# TGGT1_411470 Putative transmembrane protein in Toxoplasma gondii

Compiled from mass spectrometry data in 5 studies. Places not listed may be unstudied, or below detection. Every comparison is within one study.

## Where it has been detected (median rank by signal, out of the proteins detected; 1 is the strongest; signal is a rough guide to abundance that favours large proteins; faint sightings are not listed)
- cultured cells [rank 1500 of 2600 (1 study)]
- tachyzoites [rank 2400 of 4800 (2 studies, 2300 to 2500)]

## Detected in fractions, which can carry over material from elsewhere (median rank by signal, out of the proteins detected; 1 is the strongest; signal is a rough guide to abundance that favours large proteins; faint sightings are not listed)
- tachyzoites, exosomes [rank 58 of 320 (1 study)]
- tachyzoites, secreted proteins [rank 110 of 610 (1 study)]
- tachyzoites, cytoskeleton [rank 240 of 980 (1 study)]